Title: LAMB1 Laminin subunit beta 1, Felis catus

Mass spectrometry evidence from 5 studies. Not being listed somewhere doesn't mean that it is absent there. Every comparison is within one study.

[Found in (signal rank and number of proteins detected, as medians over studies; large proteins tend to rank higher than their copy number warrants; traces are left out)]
• adipose tissue — rank 95 of 350 (1 study)
• heart — rank 180 of 530 (1 study)
• blood serum — rank 420 of 1600 (1 study)
• skeletal muscle — rank 730 of 2100 (1 study)
• renal cortex — rank 820 of 2600 (1 study)
• connective tissue — rank 1000 of 1800 (1 study)
• renal medulla — rank 1200 of 2400 (1 study)

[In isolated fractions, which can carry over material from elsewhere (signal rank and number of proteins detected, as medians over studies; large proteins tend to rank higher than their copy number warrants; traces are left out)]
• kidney, amyloid fibril extract — rank 52 of 390 (1 study)